PADG_02828, Ribosomal protein in Paracoccidioides brasiliensis

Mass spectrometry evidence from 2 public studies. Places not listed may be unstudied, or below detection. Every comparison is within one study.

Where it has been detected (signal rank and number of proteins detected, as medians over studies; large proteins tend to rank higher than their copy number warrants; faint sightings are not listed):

- cultured cells — #110 of 1800 (1 study)
- yeast cells — #120 of 1200 (1 study)

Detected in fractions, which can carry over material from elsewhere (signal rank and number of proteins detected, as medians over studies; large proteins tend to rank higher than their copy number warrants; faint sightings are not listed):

- cultured cells, extracellular vesicles — #130 of 660 (1 study)